# mat, Materazzi in Drosophila melanogaster

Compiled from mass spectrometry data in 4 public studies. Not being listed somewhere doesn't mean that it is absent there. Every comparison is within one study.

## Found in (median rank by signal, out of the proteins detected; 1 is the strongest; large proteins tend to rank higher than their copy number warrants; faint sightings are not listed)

- prepupa	rank 2900 of 6900 (1 study)
- whole body	rank 3000 of 4400 (2 studies, 1100 to 4900)

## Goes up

- POLγ exonuclease-deficient mtDNA mutator vs tamas wild-type control — fat body of third instar Drosophila melanogaster larvae — 8.1x (n=4)
- POLγ exonuclease-deficient mtDNA mutator vs tamas wild-type control — whole third instar Drosophila melanogaster larvae — 6.7x (n=4)

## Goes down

- heterozygous dilp1 mutation vs mtDNA mutator alone — whole third instar Drosophila melanogaster larvae — 4.1x (n=4)